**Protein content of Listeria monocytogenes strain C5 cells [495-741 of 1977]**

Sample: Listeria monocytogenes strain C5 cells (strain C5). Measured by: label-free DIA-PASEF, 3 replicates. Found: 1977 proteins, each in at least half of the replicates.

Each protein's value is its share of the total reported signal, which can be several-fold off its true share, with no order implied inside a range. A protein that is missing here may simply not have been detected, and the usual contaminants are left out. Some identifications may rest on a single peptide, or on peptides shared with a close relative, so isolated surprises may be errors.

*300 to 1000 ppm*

| gene | accession | name |
| --- | --- | --- |
| acyP | Q8Y7A7 | Acylphosphatase |
| clpE | Q8Y8B1 | ATP-dependent protease |
| dltB | Q7AP77 | Teichoic acid D-alanyltransferase |
| fabZ | Q8Y4C6 | 3-hydroxyacyl-[acyl-carrier-protein] dehydratase FabZ |
| folC | Q8Y6Y0 | Dihydrofolate synthase/folylpolyglutamate synthase |
| fur | Q8Y5U9 | Fur protein |
| hisS | Q8Y708 | Histidine--tRNA ligase |
| hslU | Q8Y7J8 | ATP-dependent protease ATPase subunit HslU |
| ldh2 | Q8Y6Z6 | L-lactate dehydrogenase 2 |
| lmo0193 | Q8YAD8 | Lmo0193 protein |
| lmo0265 | Q7AP85 | Probable succinyl-diaminopimelate desuccinylase |
| lmo0285 | Q8YA74 | Lipoprotein |
| lmo0369 | Q8Y9Z8 | Probable transcriptional regulatory protein lmo0369 |
| lmo0521 | Q8Y9K6 | 6-phospho-beta-glucosidase |
| lmo0553 | Q8Y9H5 | Lmo0553 protein |
| lmo0785 | Q8Y8V7 | Lmo0785 protein |
| lmo0794 | Q8Y8U8 | Lmo0794 protein |
| lmo0796 | Q8Y8U6 | Lmo0796 protein |
| lmo0931 | Q8Y8H3 | lipoate--protein ligase |
| lmo0948 | Q8Y8F6 | Lmo0948 protein |
| lmo1029 | Q8Y888 | Lmo1029 protein |
| lmo1092 | Q8Y826 | Nicotinate phosphoribosyltransferase |
| lmo1250 | Q8Y7M4 | Lmo1250 protein |
| lmo1283 | Q8Y7J4 | Lmo1283 protein |
| lmo1318 | Q8Y7G3 | Putative zinc metalloprotease Lmo1318 |
| lmo1333 | Q8Y7E9 | Lmo1333 protein |
| lmo1432 | Q8Y769 | Lmo1432 protein |
| lmo1503 | P60357 | UPF0297 protein lmo1503 |
| lmo1726 | Q8Y6G1 | Lmo1726 protein |
| lmo1744 | Q8Y6E3 | Lmo1744 protein |
| lmo1750 | Q8Y6D7 | Lmo1750 protein |
| lmo1851 | Q8Y649 | Lmo1851 protein |
| lmo1887 | Q8Y615 | Lmo1887 protein |
| lmo1903 | Q8Y600 | Lmo1903 protein |
| lmo2073 | Q8Y5I9 | Lmo2073 protein |
| lmo2168 | Q8Y5A1 | Aldoketomutase |
| lmo2217 | Q8Y559 | Lmo2217 protein |
| lmo2224 | Q8Y552 | UPF0754 membrane protein lmo2224 |
| lmo2402 | Q928N1 | Lmo2402 protein |
| lmo2707 | Q8Y3X2 | Lmo2707 protein |
| lmo2720 | Q8Y3W1 | Lmo2720 protein |
| lmo2767 | Q8Y3R6 | Lmo2767 protein |
| lmo2817 | Q8Y3L8 | Lmo2817 protein |
| minC | Q8Y6Y6 | Probable septum site-determining protein MinC |
| mtnN | Q8Y729 | 5'-methylthioadenosine/S-adenosylhomocysteine nucleosidase |
| prfC | Q8Y8C0 | Peptide chain release factor 3 |
| purD | Q8Y6C6 | Phosphoribosylamine--glycine ligase |
| purS | Q92AN7 | Phosphoribosylformylglycinamidine synthase subunit PurS |
| queA | Q8Y6Z9 | S-adenosylmethionine:tRNA ribosyltransferase-isomerase |
| radA | Q48761 | DNA repair protein RadA |
| relA | Q8Y706 | GTP pyrophosphokinase |
| rnhC | Q8Y7P5 | Ribonuclease HIII |
| rsmA | Q8YAE2 | Ribosomal RNA small subunit methyltransferase A |
| ssb1 | Q8YAR8 | Single-stranded DNA-binding protein 1 |
| thrS | Q8Y6X2 | Threonine--tRNA ligase |
| tsaD | Q8Y5I7 | tRNA N6-adenosine threonylcarbamoyltransferase |
| xseA | Q8Y7C4 | Exodeoxyribonuclease 7 large subunit |
| yidC2 | Q8Y3I2 | Membrane protein insertase YidC 2 |

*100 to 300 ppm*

| gene | accession | name |
| --- | --- | --- |
| accA | Q8Y6V9 | Acetyl-coenzyme A carboxylase carboxyl transferase subunit alpha |
| acpS | Q8Y8L2 | Holo-[acyl-carrier-protein] synthase |
| apt | P0A2X5 | Adenine phosphoribosyltransferase |
| argF | Q8Y6U5 | Ornithine carbamoyltransferase |
| arpJ | Q8Y527 | ArpJ protein |
| azoR1 | Q8Y9C1 | FMN-dependent NADH:quinone oxidoreductase 1 |
| carB | Q8Y665 | Carbamoyl phosphate synthase large chain |
| chdC | Q8Y5F1 | Coproheme decarboxylase |
| cheA | Q48768 | Chemotaxis protein CheA |
| cinA | Q8Y793 | Putative competence-damage inducible protein |
| cspLB | P0A357 | Cold shock-like protein CspLB |
| dat | P0DJL9 | D-alanine aminotransferase |
| ddl | Q8Y8P1 | D-alanine--D-alanine ligase |
| deoB | Q8Y5V1 | Phosphopentomutase |
| dltC | Q9S389 | D-alanyl carrier protein |
| dltD | Q7AP78 | Protein DltD |
| dnaG | P47762 | DNA primase |
| dnaX | Q8Y3X5 | DNA-directed DNA polymerase |
| fmt | Q8Y676 | Methionyl-tRNA formyltransferase |
| ftsX | Q8Y4E1 | Cell division protein FtsX |
| gcvPB | Q8Y7D3 | Probable glycine dehydrogenase (decarboxylating) subunit 2 |
| glyQ | Q8Y753 | Glycine--tRNA ligase alpha subunit |
| gshAB | Q8Y3R3 | Glutathione biosynthesis bifunctional protein GshAB |
| hemC | Q8Y6X5 | Porphobilinogen deaminase |
| hemE | Q8Y564 | Uroporphyrinogen decarboxylase |
| hprK | Q8Y4G1 | HPr kinase/phosphorylase |
| iap | P21171 | Probable endopeptidase p60 |
| khpB | Q8Y3I3 | RNA-binding protein KhpB |
| lmaA | Q7AP93 | Antigen A |
| lmo0018 | Q8YAU5 | Beta-glucosidase |
| lmo0027 | Q8YAT6 | Lmo0027 protein |
| lmo0052 | Q8YAR3 | Cyclic-di-AMP phosphodiesterase |
| lmo0084 | Q8YAN3 | Lmo0084 protein |
| lmo0106 | Q8YAL2 | Lmo0106 protein |
| lmo0137 | Q8YAI9 | Lmo0137 protein |
| lmo0153 | Q8YAH3 | Lmo0153 protein |
| lmo0163 | Q8YAG3 | Lmo0163 protein |
| lmo0168 | Q8YAF8 | Lmo0168 protein |
| lmo0184 | Q8YAE6 | oligo-1,6-glucosidase |
| lmo0185 | Q8YAE5 | Lmo0185 protein |
| lmo0208 | P0A4Q8 | UPF0145 protein lmo0208 |
| lmo0261 | Q8YA94 | Lmo0261 protein |
| lmo0266 | Q8YA93 | Lmo0266 protein |
| lmo0268 | Q8YA91 | Lmo0268 protein |
| lmo0282 | Q8YA77 | Lmo0282 protein |
| lmo0314 | Q8YA48 | Lmo0314 protein |
| lmo0348 | Q8YA18 | phosphoenolpyruvate--glycerone phosphotransferase |
| lmo0352 | Q8YA14 | Lmo0352 protein |
| lmo0391 | Q8Y9X6 | Lmo0391 protein |
| lmo0393 | Q8Y9X5 | Lmo0393 protein |
| lmo0401 | Q8Y9W8 | Lmo0401 protein |
| lmo0427 | Q8Y9U3 | Lmo0427 protein |
| lmo0429 | Q8Y9U1 | Lmo0429 protein |
| lmo0432 | P25145 | Uncharacterized oxidoreductase Lmo0432 |
| lmo0494 | Q8Y9N1 | Lmo0494 protein |
| lmo0530 | Q8Y9J7 | Lmo0530 protein |
| lmo0556 | Q8Y9H2 | Lmo0556 protein |
| lmo0592 | Q8Y9D8 | Lmo0592 protein |
| lmo0600 | Q8Y9D2 | Lmo0600 protein |
| lmo0614 | Q8Y9B8 | Lmo0614 protein |
| lmo0663 | Q8Y970 | Lmo0663 protein |
| lmo0718 | Q8Y924 | Lmo0718 protein |
| lmo0782 | Q8Y8W0 | Lmo0782 protein |
| lmo0788 | Q8Y8V4 | Lmo0788 protein |
| lmo0814 | Q8Y8T0 | Probable nitronate monooxygenase |
| lmo0841 | Q8Y8Q5 | Calcium-transporting ATPase lmo0841 |
| lmo0845 | Q8Y8Q1 | Lmo0845 protein |
| lmo0846 | Q8Y8Q0 | Lmo0846 protein |
| lmo0906 | Q8Y8J5 | Glutathione reductase |
| lmo0930 | Q8Y8H4 | Lmo0930 protein |
| lmo0976 | Q8Y8D2 | Lmo0976 protein |
| lmo0983 | Q8Y8C5 | Glutathione peroxidase |
| lmo1006 | Q8Y8A4 | Aminotransferase |
| lmo1012 | Q8Y8A0 | N-acetyldiaminopimelate deacetylase |
| lmo1022 | Q8Y892 | Lmo1022 protein |
| lmo1030 | Q8Y887 | Lmo1030 protein |
| lmo1058 | P67356 | UPF0223 protein lmo1058 |
| lmo1065 | Q8Y853 | UPF0637 protein lmo1065 |
| lmo1068 | Q8Y850 | Lmo1068 protein |
| lmo1073 | Q8Y845 | Lmo1073 protein |
| lmo1095 | Q8Y823 | Lmo1095 protein |
| lmo1226 | Q8Y7P7 | Lmo1226 protein |
| lmo1231 | Q8Y7P2 | Lmo1231 protein |
| lmo1240 | Q8Y7N4 | Phosphoesterase |
| lmo1261 | Q8Y7L6 | Lmo1261 protein |
| lmo1269 | Q8Y7K8 | Signal peptidase I |
| lmo1306 | P67288 | UPF0154 protein lmo1306 |
| lmo1438 | Q8Y763 | Lmo1438 protein |
| lmo1452 | P53434 | GTP cyclohydrolase 1 type 2 homolog |
| lmo1492 | Q8Y731 | Lmo1492 protein |
| lmo1501 | Q92BL2 | UPF0473 protein lmo1501 |
| lmo1526 | Q8Y704 | Lmo1526 protein |
| lmo1541 | Q8Y6Z0 | Ribosomal processing cysteine protease Prp |
| lmo1555 | Q8Y6X6 | Uroporphyrinogen-III synthase |
| lmo1575 | Q8Y6V6 | Lmo1575 protein |
| lmo1576 | Q8Y6V5 | Lmo1576 protein |
| lmo1636 | Q8Y6P8 | Lmo1636 protein |
| lmo1667 | Q8Y6L7 | L-lactate dehydrogenase |
| lmo1687 | Q8Y6J7 | Nucleoside triphosphate/diphosphate phosphatase |
| lmo1688 | Q8Y6J6 | Lmo1688 protein |
| lmo1703 | Q8Y6I1 | Uncharacterized RNA methyltransferase lmo1703 |
| lmo1743 | Q8Y6E4 | Lmo1743 protein |
| lmo1745 | Q8Y6E2 | Lmo1745 protein |
| lmo1747 | Q8Y6E0 | Lmo1747 protein |
| lmo1763 | Q92AP5 | Lmo1763 protein |
| lmo1812 | Q8Y685 | L-serine dehydratase |
| lmo1822 | Q8Y677 | 16S rRNA (cytosine(967)-C(5))-methyltransferase |
| lmo1862 | Q8Y638 | Lmo1862 protein |
| lmo1886 | Q8Y616 | Metal-dependent carboxypeptidase |
| lmo1919 | Q8Y5Y4 | Lmo1919 protein |
| lmo1922 | Q8Y5Y1 | Lmo1922 protein |
| lmo1949 | Q8Y5V6 | Pseudouridine synthase |
| lmo1979 | Q8Y5S6 | Lmo1979 protein |
| lmo2005 | Q8Y5Q1 | Lmo2005 protein |
| lmo2013 | Q8Y5P3 | Lmo2013 protein |
| lmo2021 | Q8Y5N6 | Lmo2021 protein |
| lmo2111 | Q8Y5F3 | Lmo2111 protein |
| lmo2166 | Q8Y5A3 | Lmo2166 protein |
| lmo2209 | Q8Y567 | Lmo2209 protein |
| lmo2229 | Q8Y547 | Lmo2229 protein |
| lmo2252 | Q8Y525 | Aminotransferase |
| lmo2253 | Q8Y524 | Lmo2253 protein |
| lmo2256 | Q929B9 | Lmo2256 protein |
| lmo2342 | Q8Y4U0 | Pseudouridine synthase |
| lmo2354 | Q8Y4S8 | Lmo2354 protein |
| lmo2358 | Q8Y4S4 | Lmo2358 protein |
| lmo2369 | Q8Y4R5 | Lmo2369 protein |
| lmo2374 | Q8Y4R0 | Aspartokinase |
| lmo2386 | Q8Y4P9 | Lmo2386 protein |
| lmo2404 | Q8Y4N2 | Probable membrane transporter protein |
| lmo2413 | Q8Y4M4 | cysteine desulfurase |
| lmo2421 | Q8Y4L6 | histidine kinase |
| lmo2438 | Q8Y4K0 | Lmo2438 protein |
| lmo2439 | Q8Y4J9 | Lmo2439 protein |
| lmo2450 | Q8Y4I9 | Lmo2450 protein |
| lmo2462 | Q8Y4H9 | Lmo2462 protein |
| lmo2569 | Q8Y486 | Lmo2569 protein |
| lmo2586 | Q8Y469 | Lmo2586 protein |
| lmo2650 | Q8Y425 | Lmo2650 protein |
| lmo2662 | Q8Y415 | Lmo2662 protein |
| lmo2664 | Q8Y413 | Lmo2664 protein |
| lmo2678 | Q8Y400 | Lmo2678 protein |
| lmo2684 | Q8Y3Z4 | Permease IIC component |
| lmo2691 | Q8Y3Y8 | Peptidoglycan hydrolase |
| lmo2696 | Q8Y3Y3 | phosphoenolpyruvate--glycerone phosphotransferase |
| lmo2701 | Q8Y3X8 | Lmo2701 protein |
| lmo2705 | Q8Y3X4 | Lmo2705 protein |
| lmo2752 | Q8Y3S9 | Lmo2752 protein |
| lmo2799 | Q8Y3N6 | PTS system mannitol-specific EIICB component |
| lmo2824 | Q8Y3L1 | D-3-phosphoglycerate dehydrogenase |
| lmo2834 | Q8Y3K1 | Lmo2834 protein |
| menD | Q8Y6K9 | 2-succinyl-5-enolpyruvyl-6-hydroxy-3-cyclohexene-1-carboxylate synthase |
| msrA | Q8Y640 | Peptide methionine sulfoxide reductase MsrA |
| murG | Q8Y5M2 | UDP-N-acetylglucosamine--N-acetylmuramyl-(pentapeptide) pyrophosphoryl-undecaprenol N-acetylglucosamine transferase |
| mutM | Q8Y6W7 | Formamidopyrimidine-DNA glycosylase |
| mutS | Q8Y789 | DNA mismatch repair protein MutS |
| mutS2 | Q8Y7P1 | Endonuclease MutS2 |
| nadK1 | Q8Y8D7 | NAD kinase 1 |
| nadK2 | P65770 | NAD kinase 2 |
| ndk | Q8Y5X4 | Nucleoside diphosphate kinase |
| nfo | Q8Y756 | Probable endonuclease 4 |
| nifJ | Q8Y8R6 | NifJ protein |
| opuCA | Q7AP65 | Quaternary amine transport ATP-binding protein |
| pheA | Q8Y6Z4 | Prephenate dehydratase |
| polA | Q8Y6W6 | DNA polymerase I |
| prfA | Q8Y4A8 | Peptide chain release factor 1 |
| pth | Q8YAD1 | Peptidyl-tRNA hydrolase |
| purF | Q8Y6C2 | Amidophosphoribosyltransferase |
| purH | Q8Y6C5 | Bifunctional purine biosynthesis protein PurH |
| pyrE | Q8Y668 | Orotate phosphoribosyltransferase |
| pyrR | Q8Y660 | Bifunctional protein PyrR |
| rex | P60384 | Redox-sensing transcriptional repressor Rex |
| rimM | Q8Y6A2 | Ribosome maturation factor RimM |
| rimP | Q8Y7G0 | Ribosome maturation factor RimP |
| rnz | Q8Y5S8 | Ribonuclease Z |
| serC | Q8Y3L0 | Phosphoserine aminotransferase |
| sigB | Q7AP79 | RNA polymerase sigma factor |
| smc | Q8Y692 | Chromosome partition protein Smc |
| stp | Q8Y678 | Serine/threonine phosphatase stp |
| sul | Q8YAC2 | Dihydropteroate synthase |
| tagD | Q8Y829 | Glycerol-3-phosphate cytidylyltransferase |
| tal1 | Q8Y3T8 | Probable transaldolase 1 |
| tal2 | P66957 | Probable transaldolase 2 |
| tarI | Q8Y832 | Ribitol-5-phosphate cytidylyltransferase |
| tarJ | Q8Y831 | Ribulose-5-phosphate reductase |
| trmB | Q8Y6R8 | tRNA (guanine-N(7)-)-methyltransferase |
| xpt | Q8Y617 | Xanthine phosphoribosyltransferase |
| yhaM | Q8Y556 | 3'-5' exoribonuclease YhaM |
| yidC1 | Q8Y7A9 | Membrane protein insertase YidC 1 |